## calcineurin subunit B type 1 (XP_020943085.1), Sus scrofa

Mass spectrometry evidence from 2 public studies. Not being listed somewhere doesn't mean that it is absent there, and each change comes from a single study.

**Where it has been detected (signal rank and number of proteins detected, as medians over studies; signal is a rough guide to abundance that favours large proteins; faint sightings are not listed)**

• biceps femoris muscle [#590 of 910 (1 study)]
• skeletal muscle [#920 of 2100 (1 study)]
• triceps brachii muscle [#630 of 950 (1 study)]
• skeletal muscle (upper arm) [#1000 of 1600 (1 study)]
• muscle satellite cells [#1300 of 2700 (1 study)]
• skeletal muscle (thigh) [#1100 of 1700 (1 study)]